Polysaccharide biosynthesis protein CapD (Fjoh_0328), Flavobacterium johnsoniae

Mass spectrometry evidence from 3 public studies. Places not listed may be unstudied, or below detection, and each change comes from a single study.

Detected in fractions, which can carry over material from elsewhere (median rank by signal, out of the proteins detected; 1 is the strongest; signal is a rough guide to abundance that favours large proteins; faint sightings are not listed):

cultured cells, soluble fraction  #210 of 2400 (1 study)
cultured cells, membranes  #210 of 1700 (2 studies, 73 to 340)
cultured cells, outer membrane  #280 of 1800 (1 study)